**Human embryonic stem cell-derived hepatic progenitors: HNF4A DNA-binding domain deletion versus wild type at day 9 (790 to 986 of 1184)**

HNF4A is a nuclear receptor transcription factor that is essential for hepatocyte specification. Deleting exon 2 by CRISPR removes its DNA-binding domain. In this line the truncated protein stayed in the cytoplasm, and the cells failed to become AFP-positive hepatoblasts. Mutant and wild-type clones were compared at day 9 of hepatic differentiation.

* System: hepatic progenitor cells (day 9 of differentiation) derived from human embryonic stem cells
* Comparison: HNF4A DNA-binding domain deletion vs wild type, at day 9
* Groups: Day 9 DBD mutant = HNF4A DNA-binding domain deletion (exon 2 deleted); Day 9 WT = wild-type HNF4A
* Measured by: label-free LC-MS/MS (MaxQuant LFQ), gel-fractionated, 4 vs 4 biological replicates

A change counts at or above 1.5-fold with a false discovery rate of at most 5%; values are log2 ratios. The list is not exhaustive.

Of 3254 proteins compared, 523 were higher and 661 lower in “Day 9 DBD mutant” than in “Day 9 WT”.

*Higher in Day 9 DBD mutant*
gene name	protein	log2 fold change
PTPN11	Tyrosine-protein phosphatase non-receptor type 11	+0.7
LNPEP	Leucyl-cystinyl aminopeptidase	+0.7
VASP	Vasodilator-stimulated phosphoprotein	+0.7
RTCA	RNA 3'-terminal phosphate cyclase	+0.7
RAB35	Ras-related protein Rab-35	+0.7
TUBB	Tubulin beta chain	+0.7
PELP1	Proline-, glutamic acid- and leucine-rich protein 1	+0.7
METTL26	Methyltransferase-like 26	+0.7
SAP130	Histone deacetylase complex subunit SAP130	+0.7
CUL5	Cullin-5	+0.7
LSM6	U6 snRNA-associated Sm-like protein LSm6	+0.7
TSN	Translin	+0.7
ZFR	Zinc finger RNA-binding protein	+0.7
SETD1A	Histone-lysine N-methyltransferase SETD1A	+0.7
PDE6D	Retinal rod rhodopsin-sensitive cGMP 3',5'-cyclic phosphodiesterase subunit delta	+0.7
APEX1	DNA repair nuclease/redox regulator APEX1	+0.7
TUBA1A	Tubulin alpha-1A chain	+0.7
NDRG1	Protein NDRG1	+0.7
PHPT1	14 kDa phosphohistidine phosphatase	+0.7
FADD	FAS-associated death domain protein	+0.7
DIAPH2	Protein diaphanous homolog 2	+0.7
TRAPPC4	Trafficking protein particle complex subunit 4	+0.7
ADISSP	Adipose-secreted signaling protein	+0.7
HNRNPD	Heterogeneous nuclear ribonucleoprotein D0	+0.7
UBA2	SUMO-activating enzyme subunit 2	+0.7
BIN3	Bridging integrator 3	+0.7
HPRT1	Hypoxanthine-guanine phosphoribosyltransferase	+0.7
SCAF8	SR-related and CTD-associated factor 8	+0.7
NSFL1C	NSFL1 cofactor p47	+0.7
PPID	Peptidyl-prolyl cis-trans isomerase D	+0.7
RBM4/RBM4B	RNA-binding protein 4	+0.7
LDHA	L-lactate dehydrogenase A chain	+0.7
FN3KRP	Ketosamine-3-kinase	+0.7
THUMPD1	THUMP domain-containing protein 1	+0.7
GDPD1	Lysophospholipase D GDPD1	+0.7
SIN3A	Paired amphipathic helix protein Sin3a	+0.7
HDAC2	Histone deacetylase 2	+0.7
SF3B1	Splicing factor 3B subunit 1	+0.7
RPA3	Replication protein A 14 kDa subunit	+0.7
NUMA1	Nuclear mitotic apparatus protein 1	+0.7
PPM1G	Protein phosphatase 1G	+0.7
PFN2	Profilin-2	+0.7
AIF1L	Allograft inflammatory factor 1-like	+0.7
CCNK	Cyclin-K	+0.7
MYO6	Unconventional myosin-VI	+0.7
PFAS	Phosphoribosylformylglycinamidine synthase	+0.7
SPART	Spartin	+0.7
JPT1	Jupiter microtubule associated homolog 1	+0.7
PCNP	PEST proteolytic signal-containing nuclear protein	+0.7
ARPC5L	Actin-related protein 2/3 complex subunit 5-like protein	+0.7
SEPTIN6	Septin-6	+0.7
GBA1	Lysosomal acid glucosylceramidase	+0.7
PRPF6	Pre-mRNA-processing factor 6	+0.7
XPOT	Exportin-T	+0.7
HNRNPU	Heterogeneous nuclear ribonucleoprotein U	+0.7
SLC4A1AP	Kanadaptin	+0.7
OSGEP	tRNA N6-adenosine threonylcarbamoyltransferase	+0.7
EHD4	EH domain-containing protein 4	+0.7
SEC11A	Signal peptidase complex catalytic subunit SEC11A	+0.7
BCAT1	Branched-chain-amino-acid aminotransferase, cytosolic	+0.7
KDM1A	Lysine-specific histone demethylase 1A	+0.7
CCAR1	Cell division cycle and apoptosis regulator protein 1	+0.7
HMGB2	High mobility group protein B2	+0.7
BDH2	Dehydrogenase/reductase SDR family member 6	+0.7
PIK3C2A	Phosphatidylinositol 4-phosphate 3-kinase C2 domain-containing subunit alpha	+0.6
ARHGEF1	Rho guanine nucleotide exchange factor 1	+0.6
WDR73	Integrator complex assembly factor WDR73	+0.6
ILF2	Interleukin enhancer-binding factor 2	+0.6
TLN2	Talin-2	+0.6
YARS1	Tyrosine--tRNA ligase, cytoplasmic	+0.6
LANCL1	Glutathione S-transferase LANCL1	+0.6
SEPHS1	Selenide, water dikinase 1	+0.6
IAH1	Isoamyl acetate-hydrolyzing esterase 1 homolog	+0.6
RRP9	U3 small nucleolar RNA-interacting protein 2	+0.6
GSN	Gelsolin	+0.6
HMGB1/HMGB1P1	High mobility group protein B1	+0.6
NTMT1	N-terminal Xaa-Pro-Lys N-methyltransferase 1	+0.6
CAPN2	Calpain-2 catalytic subunit	+0.6
RUVBL2	RuvB-like 2	+0.6
SMARCA4	SWI/SNF-related matrix-associated actin-dependent regulator of chromatin subfamily A member 4	+0.6
POLR2B	DNA-directed RNA polymerase II subunit RPB2	+0.6
BTF3L4	Transcription factor BTF3 homolog 4	+0.6
PALS2	Protein PALS2	+0.6
MYG1	MYG1 exonuclease	+0.6
SH3PXD2B	SH3 and PX domain-containing protein 2B	+0.6
PSMD9	26S proteasome non-ATPase regulatory subunit 9	+0.6
PPFIBP2	Liprin-beta-2	+0.6
ILF3	Interleukin enhancer-binding factor 3	+0.6
PDCL3	Phosducin-like protein 3	+0.6
ENAH	Protein enabled homolog	+0.6
EXOSC5	Exosome complex component RRP46	+0.6
KDM3B	Lysine-specific demethylase 3B	+0.6
PRMT5	Protein arginine N-methyltransferase 5	+0.6
PSMB6	Proteasome subunit beta type-6	+0.6
SSB	Lupus La protein	+0.6
PRDX6	Peroxiredoxin-6	+0.6
TMEM106B	Transmembrane protein 106B	+0.6
VAPA	Vesicle-associated membrane protein-associated protein A	+0.6

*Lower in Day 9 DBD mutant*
gene	name	log2 fold change
B4DLN1	Mitochondrial dicarboxylate carrier	-0.9
MRPS2	Small ribosomal subunit protein uS2m	-0.9
PDLIM5	PDZ and LIM domain protein 5	-0.9
MDH2	Malate dehydrogenase, mitochondrial	-0.9
GCDH	Glutaryl-CoA dehydrogenase, mitochondrial	-0.9
NDUFB4	NADH dehydrogenase [ubiquinone] 1 beta subcomplex subunit 4	-0.9
TBC1D5	TBC1 domain family member 5	-0.9
LPCAT1	Lysophosphatidylcholine acyltransferase 1	-0.9
HSPE1	10 kDa heat shock protein, mitochondrial	-0.9
SEC31A	Protein transport protein Sec31A	-0.9
COA3	Cytochrome c oxidase assembly factor 3 homolog, mitochondrial	-0.9
NDUFAF3	NADH dehydrogenase [ubiquinone] 1 alpha subcomplex assembly factor 3	-0.9
HEATR5A	HEAT repeat-containing protein 5A	-0.9
MTCH2	Mitochondrial carrier homolog 2	-0.9
SCAMP2	Secretory carrier-associated membrane protein 2	-0.9
EHD1	EH domain-containing protein 1	-0.9
H1-5	Histone H1.5	-0.9
GGCX	Vitamin K-dependent gamma-carboxylase	-0.9
SHPK	Sedoheptulokinase	-0.9
AGPS	Alkyldihydroxyacetonephosphate synthase, peroxisomal	-0.9
GOSR2	Golgi SNAP receptor complex member 2	-0.8
SLC25A6	ADP/ATP translocase 3	-0.8
DHX29	ATP-dependent RNA helicase DHX29	-0.8
RAB5B	Ras-related protein Rab-5B	-0.8
ALDH2	Aldehyde dehydrogenase, mitochondrial	-0.8
H1-2	Histone H1.2	-0.8
TM9SF3	Transmembrane 9 superfamily member 3	-0.8
NDUFS8	NADH dehydrogenase [ubiquinone] iron-sulfur protein 8, mitochondrial	-0.8
PCYOX1	Prenylcysteine oxidase 1	-0.8
COPZ1	Coatomer subunit zeta-1	-0.8
NDUFS1	NADH-ubiquinone oxidoreductase 75 kDa subunit, mitochondrial	-0.8
ATP5F1E/ATP5F1EP2	ATP synthase F(1) complex subunit epsilon, mitochondrial	-0.8
UQCRC2	Cytochrome b-c1 complex subunit 2, mitochondrial	-0.8
TRA2B	Transformer-2 protein homolog beta	-0.8
COPB2	Coatomer subunit beta'	-0.8
CLYBL	Citramalyl-CoA lyase, mitochondrial	-0.8
ACACA	Acetyl-CoA carboxylase 1	-0.8
C1QBP	Complement component 1 Q subcomponent-binding protein, mitochondrial	-0.8
IDH3A	Isocitrate dehydrogenase [NAD] subunit alpha, mitochondrial	-0.8
SEC61G	Protein transport protein Sec61 subunit gamma	-0.8
TIMM23/TIMM23B	Mitochondrial import inner membrane translocase subunit Tim23	-0.8
RAB1B	Ras-related protein Rab-1B	-0.8
MRPL49	Large ribosomal subunit protein mL49	-0.8
SLIRP	SRA stem-loop-interacting RNA-binding protein, mitochondrial	-0.8
RPS6KA3	Ribosomal protein S6 kinase alpha-3	-0.8
NDUFS7	NADH dehydrogenase [ubiquinone] iron-sulfur protein 7, mitochondrial	-0.8
CYBA	Cytochrome b-245 light chain	-0.8
MRPS7	Small ribosomal subunit protein uS7m	-0.8
LMAN2	Vesicular integral-membrane protein VIP36	-0.8
FAM177A1	Protein FAM177A1	-0.8
DBI	Acyl-CoA-binding protein	-0.8
NDUFB10	NADH dehydrogenase [ubiquinone] 1 beta subcomplex subunit 10	-0.8
SEC24D	Protein transport protein Sec24D	-0.8
COX5B	Cytochrome c oxidase subunit 5B, mitochondrial	-0.8
POLDIP2	Polymerase delta-interacting protein 2	-0.8
PDHX	Pyruvate dehydrogenase protein X component, mitochondrial	-0.8
DSP	Desmoplakin	-0.8
HSD17B12	Very-long-chain 3-oxoacyl-CoA reductase	-0.8
SLC35A2	UDP-galactose translocator	-0.8
NAA30	N-alpha-acetyltransferase 30	-0.8
SLC27A2	Long-chain fatty acid transport protein 2	-0.8
HSPA9	Stress-70 protein, mitochondrial	-0.8
PPT2	Lysosomal thioesterase PPT2	-0.8
SLC25A13	Electrogenic aspartate/glutamate antiporter SLC25A13, mitochondrial	-0.8
EDC4	Enhancer of mRNA-decapping protein 4	-0.8
DLST	Dihydrolipoyllysine-residue succinyltransferase component of 2-oxoglutarate dehydrogenase complex, mitochondrial	-0.8
FKBP2	Peptidyl-prolyl cis-trans isomerase FKBP2	-0.8
RAB2A	Ras-related protein Rab-2A	-0.8
NDUFB9	NADH dehydrogenase [ubiquinone] 1 beta subcomplex subunit 9	-0.8
MRPL1	Large ribosomal subunit protein uL1m	-0.8
RAB7A	Ras-related protein Rab-7a	-0.8
MYDGF	Myeloid-derived growth factor	-0.8
CMBL	Carboxymethylenebutenolidase homolog	-0.8
ABCF1	ATP-binding cassette sub-family F member 1	-0.8
FMC1	Protein FMC1 homolog	-0.8
ASL	Argininosuccinate lyase	-0.8
PRKAR1A	cAMP-dependent protein kinase type I-alpha regulatory subunit	-0.8
SLC25A1	Tricarboxylate transport protein, mitochondrial	-0.8
MID1IP1	Mid1-interacting protein 1	-0.8
SDHA	Succinate dehydrogenase [ubiquinone] flavoprotein subunit, mitochondrial	-0.8
BAZ2A	Bromodomain adjacent to zinc finger domain protein 2A	-0.8
SERPINH1	Serpin H1	-0.8
AAK1	AP2-associated protein kinase 1	-0.8
AHNAK	Neuroblast differentiation-associated protein AHNAK	-0.8
AK6	Adenylate kinase isoenzyme 6	-0.8
PPIF	Peptidyl-prolyl cis-trans isomerase F, mitochondrial	-0.8
WWC3	Protein WWC3	-0.8
RAB5C	Ras-related protein Rab-5C	-0.8
SEC16A	Protein transport protein Sec16A	-0.8
MRPL19	Large ribosomal subunit protein bL19m	-0.8
YIPF3	Protein YIPF3	-0.8
COPE	Coatomer subunit epsilon	-0.8
NDUFA7	NADH dehydrogenase [ubiquinone] 1 alpha subcomplex subunit 7	-0.8
MRPL2	Large ribosomal subunit protein uL2m	-0.8
ABHD5	1-acylglycerol-3-phosphate O-acyltransferase ABHD5	-0.8
USO1	General vesicular transport factor p115	-0.8
MRPS6	Small ribosomal subunit protein bS6m	-0.8
MRPL30	Large ribosomal subunit protein uL30m	-0.7
UQCRFS1/UQCRFS1P1	Cytochrome b-c1 complex subunit Rieske, mitochondrial	-0.7